Title: UPF0033 domain-containing protein (PA1006) in Pseudomonas aeruginosa

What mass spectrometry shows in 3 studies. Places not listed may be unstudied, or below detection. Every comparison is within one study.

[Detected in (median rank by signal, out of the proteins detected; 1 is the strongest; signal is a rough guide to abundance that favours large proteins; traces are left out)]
  cultured cells [no. 2100 of 4000 (2 studies, 1600 to 2600)]

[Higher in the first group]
  Pseudomonas aeruginosa PAO1 cells; 10 µM D3 vs DMSO: 2.1-fold (n=4)

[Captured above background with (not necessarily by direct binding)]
  probe-labelled, biotin-enriched proteins from Pseudomonas aeruginosa PAO1 cells; heme probe IW02 vs DMSO: 4-fold (n=4)
  probe-labelled, biotin-enriched proteins from Pseudomonas aeruginosa PAO1 cells; heme probe IW28 vs DMSO: 3.7-fold (n=4)